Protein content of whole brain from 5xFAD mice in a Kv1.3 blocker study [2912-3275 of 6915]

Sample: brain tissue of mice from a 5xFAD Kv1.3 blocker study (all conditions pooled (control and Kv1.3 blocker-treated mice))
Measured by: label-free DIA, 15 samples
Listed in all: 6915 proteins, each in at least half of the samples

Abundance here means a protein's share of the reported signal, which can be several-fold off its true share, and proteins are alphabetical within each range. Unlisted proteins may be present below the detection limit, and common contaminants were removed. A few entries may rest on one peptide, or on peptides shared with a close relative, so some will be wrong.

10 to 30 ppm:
gene_name	protein
Aagab	Alpha- and gamma-adaptin-binding protein p34
Aamdc	Mth938 domain-containing protein
Abcd3	ATP-binding cassette sub-family D member 3
Abhd11	sn-1-specific diacylglycerol lipase ABHD11
Abhd3	Phospholipase ABHD3
Abracl	Costars family protein ABRACL
Abraxas2	BRISC complex subunit Abraxas 2
Ache	Acetylcholinesterase
Acin1	Apoptotic chromatin condensation inducer in the nucleus
Acsl3	Fatty acid CoA ligase Acsl3
Adam10	Disintegrin and metalloproteinase domain-containing protein 10
Adar	Double-stranded RNA-specific adenosine deaminase
Adck1	AarF domain-containing protein kinase 1
Adcyap1r1	Pituitary adenylate cyclase-activating polypeptide type I receptor
Ago2	Protein argonaute-2
Agpat5	1-acyl-sn-glycerol-3-phosphate acyltransferase epsilon
Amdhd2	N-acetylglucosamine-6-phosphate deacetylase
Ampd3	AMP deaminase 3
Ankle2	Ankyrin repeat and LEM domain-containing protein 2
Ankrd46	Ankyrin repeat domain-containing protein 46
Ankrd63	Ankyrin repeat domain-containing protein 63
Apba1	Amyloid-beta A4 precursor protein-binding family A member 1
Apbb1	Amyloid beta precursor protein binding family B member 1
Appl2	DCC-interacting protein 13-beta
Aqp6	Aquaporin-6
Arl6	ADP-ribosylation factor-like protein 6
Armc6	Armadillo repeat-containing protein 6
Armh3	Armadillo-like helical domain-containing protein 3
Armt1	Damage-control phosphatase ARMT1
Arpin	Arpin
Ate1	Arginyl-tRNA--protein transferase 1
Aurka	Aurora kinase A
B2m	Beta-2-microglobulin
Babam2	BRISC and BRCA1-A complex member 2
Bag5	BAG family molecular chaperone regulator 5
Bax	Apoptosis regulator BAX
Bcam	Basal cell adhesion molecule
Birc6	Dual E2 ubiquitin-conjugating enzyme/E3 ubiquitin-protein ligase BIRC6
Brk1	Protein BRICK1
Brox	BRO1 domain-containing protein BROX
Brsk1	Serine/threonine-protein kinase BRSK1
C9orf72	Guanine nucleotide exchange factor C9orf72 homolog
Ca4	Carbonic anhydrase 4
Cab39l	Calcium-binding protein 39-like
Cacnb1	Voltage-dependent L-type calcium channel subunit beta-1
Cbr4	3-oxoacyl-[acyl-carrier-protein] reductase
Ccdc127	Coiled-coil domain-containing protein 127
Ccdc142	Coiled-coil domain-containing protein 142
Ccs	Copper chaperone for superoxide dismutase
Cdc42ep4	Cdc42 effector protein 4
Celf1	CUGBP Elav-like family member 1
Cetn2	Centrin-2
Chid1	Chitinase domain-containing protein 1
Chmp1a	Charged multivesicular body protein 1a
Chmp2b	Charged multivesicular body protein 2b
Chmp5	Charged multivesicular body protein 5
Chmp6	Charged multivesicular body protein 6
Chp1	Calcineurin B homologous protein 1
Chrnb3	Neuronal acetylcholine receptor subunit beta-3
Cisd2	CDGSH iron-sulfur domain-containing protein 2
Clcn3	H(+)/Cl(-) exchange transporter 3
Clcn6	H(+)/Cl(-) exchange transporter 6
Clmp	CXADR-like membrane protein
Cluh	Clustered mitochondria protein homolog
Cmbl	Carboxymethylenebutenolidase homolog
Cnnm2	Metal transporter CNNM2
Col25a1	Collagen alpha-1(XXV) chain
Copg2	Coatomer subunit gamma-2
Copz1	Coatomer subunit zeta-1
Cplx3	Complexin-3
Cpsf6	Cleavage and polyadenylation specificity factor subunit 6
Cpt1c	Palmitoyl thioesterase CPT1C
Crbn	Protein cereblon
Creld1	Protein disulfide isomerase Creld1
Ctps2	CTP synthase 2
Cygb	Cytoglobin
Daam1	Disheveled-associated activator of morphogenesis 1
Dab2ip	Disabled homolog 2-interacting protein
Dapk1	Death-associated protein kinase 1
Dcun1d1	DCN1-like protein 1
Ddi2	Protein DDI1 homolog 2
Ddx19a	ATP-dependent RNA helicase DDX19A
Ddx46	Probable ATP-dependent RNA helicase DDX46
Dhrs7b	Dehydrogenase/reductase SDR family member 7B
Diaph1	Protein diaphanous homolog 1
Dkc1	H/ACA ribonucleoprotein complex subunit DKC1
Dmd	Dystrophin
Dmwd	Dystrophia myotonica WD repeat-containing protein
Dnajc8	DnaJ homolog subfamily C member 8
Dpp7	Dipeptidyl peptidase 2
Dpp9	Dipeptidyl peptidase 9
Dr1	Protein Dr1
Dtymk	Thymidylate kinase
Elmod1	ELMO domain-containing protein 1
Emc7	Endoplasmic reticulum membrane protein complex subunit 7
Eml1	Echinoderm microtubule-associated protein-like 1
Eml2	Echinoderm microtubule-associated protein-like 2
Eml4	Echinoderm microtubule-associated protein-like 4
Entr1	Endosome-associated-trafficking regulator 1
Epha7	Ephrin type-A receptor 7
Eps8	Epidermal growth factor receptor kinase substrate 8
Ergic2	Endoplasmic reticulum-Golgi intermediate compartment protein 2
Exoc6b	Exocyst complex component 6B
Fam131b	Protein FAM131B
Fam177a1	Protein FAM177A1
Fbxl15	F-box/LRR-repeat protein 15
Fgf1	Fibroblast growth factor 1
Fhl2	Four and a half LIM domains protein 2
Flnc	Filamin-C
Fmr1	Fragile X messenger ribonucleoprotein 1
Fn1	Fibronectin
Fnbp1	Formin-binding protein 1
Galk1	Galactokinase
Galk2	N-acetylgalactosamine kinase
Galnt2	Polypeptide N-acetylgalactosaminyltransferase 2
Gamt	Guanidinoacetate N-methyltransferase
Get4	Golgi to ER traffic protein 4 homolog
Gigyf2	GRB10-interacting GYF protein 2
Glyr1	Cytokine-like nuclear factor N-PAC
Gnpda2	Glucosamine-6-phosphate deaminase 2
Golga4	Golgin subfamily A member 4
GOLGA7B	Golgin subfamily A member 7B
Golm2	Protein GOLM2
Gorasp2	Golgi reassembly-stacking protein 2
Gpaa1	GPI-anchor transamidase component GPAA1
Gpr37	Prosaposin receptor GPR37
Grm1	Metabotropic glutamate receptor 1
Grm7	Metabotropic glutamate receptor 7
Gstm7	Glutathione S-transferase Mu 7
Gtf2f2	General transcription factor IIF subunit 2
Gtf2h3	General transcription factor IIH subunit 3
Gtpbp1	GTP-binding protein 1
Habp4	Intracellular hyaluronan-binding protein 4
Hbs1l	HBS1-like protein
Hdac4	Histone deacetylase 4
Hectd1	E3 ubiquitin-protein ligase HECTD1
Herc4	Probable E3 ubiquitin-protein ligase HERC4
Hikeshi	Protein Hikeshi
Hmgb2	High mobility group protein B2
Hmgb3	High mobility group protein B3
Hscb	Iron-sulfur cluster co-chaperone protein HscB
Hspg2	Basement membrane-specific heparan sulfate proteoglycan core protein
Ica1	Islet cell autoantigen 1
Igbp1	Immunoglobulin-binding protein 1
Ighg2b	Immunoglobulin heavy constant gamma 2B
Irgm1	Immunity-related GTPase family M protein 1
Iscu	Iron-sulfur cluster assembly enzyme ISCU
Isl2	Insulin gene enhancer protein ISL-2
Itgb1	Integrin beta-1
Itsn2	Intersectin-2
Jagn1	Protein jagunal homolog 1
Jcad	Junctional cadherin 5-associated protein
Katnal1	Katanin p60 ATPase-containing subunit A-like 1
Kcnj4	Inward rectifier potassium channel 4
Kdelr1	ER lumen protein-retaining receptor 1
Kif3c	Kinesin-like protein KIF3C
Kif5a	Kinesin heavy chain isoform 5A
Kng1	Kininogen-1
Ksr2	Kinase suppressor of Ras 2
Kyat3	Kynurenine--oxoglutarate transaminase 3
Lactb2	Endoribonuclease LACTB2
Lamtor4	Ragulator complex protein LAMTOR4
Lgi2	Leucine-rich repeat LGI family member 2
Lgmn	Legumain
Lims1	LIM and senescent cell antigen-like-containing domain protein 1
Lrrtm3	Leucine-rich repeat transmembrane neuronal protein 3
Lrrtm4	Leucine-rich repeat transmembrane neuronal protein 4
Lsm12	Protein LSM12
Lsm6	U6 snRNA-associated Sm-like protein LSm6
Lsm7	U6 snRNA-associated Sm-like protein LSm7
Luc7l2	Putative RNA-binding protein Luc7-like 2
Lyar	Cell growth-regulating nucleolar protein
Lyrm4	LYR motif-containing protein 4
Lyz2	Lysozyme C-2
Man2c1	Alpha-mannosidase 2C1
Mapk8ip3	C-Jun-amino-terminal kinase-interacting protein 3
Mast1	Microtubule-associated serine/threonine-protein kinase 1
Mef2d	Myocyte-specific enhancer factor 2D
Mettl26	Methyltransferase-like 26
Mia2	Melanoma inhibitory activity protein 2
Mrpl4	Large ribosomal subunit protein uL4m
Mrpl50	Large ribosomal subunit protein mL50
Mrps10	Small ribosomal subunit protein uS10m
Mrps2	Small ribosomal subunit protein uS2m
mt-Nd2	NADH-ubiquinone oxidoreductase chain 2
Mtg1	Mitochondrial ribosome-associated GTPase 1
Mtmr12	Myotubularin-related protein 12
Mtor	Serine/threonine-protein kinase mTOR
Mtres1	Mitochondrial transcription rescue factor 1
Mycbp2	E3 ubiquitin-protein ligase MYCBP2
Myo1d	Unconventional myosin-Id
Myo1e	Unconventional myosin-Ie
N4bp1	NEDD4-binding protein 1
Nck2	Cytoplasmic protein NCK2
Ncstn	Nicastrin
Nectin3	Nectin-3
Nek9	Serine/threonine-protein kinase Nek9
Nid2	Nidogen-2
Nmur1	Neuromedin-U receptor 1
Nop56	Nucleolar protein 56
Npl	N-acetylneuraminate lyase
Nptx2	Neuronal pentraxin-2
Nrbp2	Nuclear receptor-binding protein 2
Nsd3	Histone-lysine N-methyltransferase NSD3
Ntrk3	NT-3 growth factor receptor
Numa1	Nuclear mitotic apparatus protein 1
Nup214	Nuclear pore complex protein Nup214
Olfm2	Noelin-2
Osbpl2	Oxysterol-binding protein-related protein 2
Osbpl6	Oxysterol-binding protein-related protein 6
Osbpl8	Oxysterol-binding protein-related protein 8
Padi2	Protein-arginine deiminase type-2
Pam16	Mitochondrial import inner membrane translocase subunit TIM16
Pbdc1	Protein PBDC1
Pdcl	Phosducin-like protein
Pdpk1	3-phosphoinositide-dependent protein kinase 1
Pfas	Phosphoribosylformylglycinamidine synthase
Phf5a	PHD finger-like domain-containing protein 5A
Pick1	PRKCA-binding protein
Pik3r4	Phosphoinositide 3-kinase regulatory subunit 4
Pikfyve	1-phosphatidylinositol 3-phosphate 5-kinase
Pkp4	Plakophilin-4
Plbd2	Putative phospholipase B-like 2
Plppr2	Phospholipid phosphatase-related protein type 2
Plxna1	Plexin-A1
Plxnb1	Plexin-B1
Pmpca	Mitochondrial-processing peptidase subunit alpha
Polb	DNA polymerase beta
Ppil1	Peptidyl-prolyl cis-trans isomerase-like 1
Ppp6r2	Serine/threonine-protein phosphatase 6 regulatory subunit 2
Prrt1	Proline-rich transmembrane protein 1
Psme3	Proteasome activator complex subunit 3
Ptprg	Receptor-type tyrosine-protein phosphatase gamma
Ptprn	Receptor-type tyrosine-protein phosphatase-like N
Ptprr	Receptor-type tyrosine-protein phosphatase R
Pycr2	Pyrroline-5-carboxylate reductase 2
Qars1	Glutamine--tRNA ligase
Rab11fip2	Rab11 family-interacting protein 2
Rab27b	Ras-related protein Rab-27B
Rab33b	Ras-related protein Rab-33B
Ranbp3	Ran-binding protein 3
Rasa3	Ras GTPase-activating protein 3
Rasgrf1	Ras-specific guanine nucleotide-releasing factor 1
Rasgrp2	RAS guanyl-releasing protein 2
Rbbp4	Histone-binding protein RBBP4
Rbfox2	RNA binding protein fox-1 homolog 2
Rbm39	RNA-binding protein 39
Rcn1	Reticulocalbin-1
Rdh11	Retinol dehydrogenase 11
Rftn2	Raftlin-2
Rgs17	Regulator of G-protein signaling 17
Rhd	Blood group Rh(D) polypeptide
Ric8a	Chaperone Ric-8A
Rin1	Ras and Rab interactor 1
Rmc1	Regulator of MON1-CCZ1 complex
Rnf25	E3 ubiquitin-protein ligase RNF25
Rp2	Protein XRP2
Rps15	Small ribosomal subunit protein uS19
Rps6ka1	Ribosomal protein S6 kinase alpha-1
Rps6ka2	Ribosomal protein S6 kinase alpha-2
Sap18	Histone deacetylase complex subunit SAP18
Sart3	Spliceosome associated factor 3, U4/U6 recycling protein
Scn4b	Sodium channel regulatory subunit beta-4
Sde2	Splicing regulator SDE2
Sec62	Translocation protein SEC62
Serinc3	Serine incorporator 3
Setd3	Actin-histidine N-methyltransferase
Sf3a1	Splicing factor 3A subunit 1
Sf3a3	Splicing factor 3A subunit 3
Sf3b1	Splicing factor 3B subunit 1
Sf3b2	Splicing factor 3B subunit 2
Shisa9	Protein shisa-9
Six6os1	Protein SIX6OS1
Skic8	Superkiller complex protein 8
Slc25a42	Mitochondrial coenzyme A transporter SLC25A42
Slc27a1	Long-chain fatty acid transport protein 1
Slc6a6	Sodium- and chloride-dependent taurine transporter
Slc9a7	Sodium/hydrogen exchanger 7
Sltm	SAFB-like transcription modulator
Smc1a	Structural maintenance of chromosomes protein 1A
Smc3	Structural maintenance of chromosomes protein 3
Smim13	Small integral membrane protein 13
Smu1	WD40 repeat-containing protein SMU1
Snrk	SNF-related serine/threonine-protein kinase
Snrpa1	U2 small nuclear ribonucleoprotein A'
Sntb1	Beta-1-syntrophin
Snx21	Sorting nexin-21
Sorcs2	VPS10 domain-containing receptor SorCS2
Spast	Spastin
Spcs1	Signal peptidase complex subunit 1
Spdya	Speedy protein A
Spon1	Spondin-1
Spryd4	SPRY domain-containing protein 4
Srgap2	SLIT-ROBO Rho GTPase-activating protein 2
Srp14	Signal recognition particle 14 kDa protein
Srp68	Signal recognition particle subunit SRP68
Stam2	Signal transducing adapter molecule 2
Stat1	Signal transducer and activator of transcription 1
Svop	Synaptic vesicle 2-related protein
Syndig1	Synapse differentiation-inducing gene protein 1
Synrg	Synergin gamma
Tacc1	Transforming acidic coiled-coil-containing protein 1
Taok1	Serine/threonine-protein kinase TAO1
Tbc1d13	TBC1 domain family member 13
Tbca	Tubulin-specific chaperone A
Tbcd	Tubulin-specific chaperone D
Tbrg4	FAST kinase domain-containing protein 4
Tenm1	Teneurin-1
Th	Tyrosine 3-monooxygenase
Thnsl1	Threonine synthase-like 1
Tial1	Nucleolysin TIAR
Tiam2	Rho guanine nucleotide exchange factor TIAM2
Tlk2	Serine/threonine-protein kinase tousled-like 2
Tmco1	Calcium load-activated calcium channel
Tmed8	Protein TMED8
Tmem106b	Transmembrane protein 106B
Tmem163	Transmembrane protein 163
Tmem167a	Protein kish-A
Tmem18	Transmembrane protein 18
Tmx1	Thioredoxin-related transmembrane protein 1
Tnc	Tenascin
Tpbg	Trophoblast glycoprotein
Tpd52l1	Tumor protein D53
Trappc1	Trafficking protein particle complex subunit 1
Trappc2l	Trafficking protein particle complex subunit 2-like protein
Trem2	Triggering receptor expressed on myeloid cells 2
Trim46	Tripartite motif-containing protein 46
Ttr	Transthyretin
Tubg2	Tubulin gamma-2 chain
Tusc3	Dolichyl-diphosphooligosaccharide--protein glycosyltransferase subunit TUSC3
Txlna	Alpha-taxilin
Uap1l1	UDP-N-acetylhexosamine pyrophosphorylase-like protein 1
Ubac1	Ubiquitin-associated domain-containing protein 1
Ube2d1	Ubiquitin-conjugating enzyme E2 D1
Ube2q1	Ubiquitin-conjugating enzyme E2 Q1
Ube2r2	Ubiquitin-conjugating enzyme E2 R2
Ube2z	Ubiquitin-conjugating enzyme E2 Z
Ubl5	Ubiquitin-like protein 5
Ubxn7	UBX domain-containing protein 7
Usp10	Ubiquitin carboxyl-terminal hydrolase 10
Usp11	Ubiquitin carboxyl-terminal hydrolase 11
Usp17le	Ubiquitin carboxyl-terminal hydrolase 17-like protein E
Usp24	Ubiquitin carboxyl-terminal hydrolase 24
Usp4	Ubiquitin carboxyl-terminal hydrolase 4
Usp47	Ubiquitin carboxyl-terminal hydrolase 47
Vamp7	Vesicle-associated membrane protein 7
Vkorc1l1	Vitamin K epoxide reductase complex subunit 1-like protein 1
Vps18	Vacuolar protein sorting-associated protein 18 homolog
Vps33a	Vacuolar protein sorting-associated protein 33A
Vps4b	Vacuolar protein sorting-associated protein 4B
Vps52	Vacuolar protein sorting-associated protein 52 homolog
Washc5	WASH complex subunit 5
Wdr12	Ribosome biogenesis protein WDR12
Wdr45b	WD repeat domain phosphoinositide-interacting protein 3
Wdr77	Methylosome protein WDR77
Wdr82	WD repeat-containing protein 82
Xrn2	5'-3' exoribonuclease 2
Ybx1	Y-box-binding protein 1
Ythdc1	YTH domain-containing protein 1
Ythdf3	YTH domain-containing family protein 3
Znf598	E3 ubiquitin-protein ligase ZNF598
Znfx1	NFX1-type zinc finger-containing protein 1
Zng1	Zinc-regulated GTPase metalloprotein activator 1
Zwint	Outer kinetochore KNL1 complex subunit ZWINT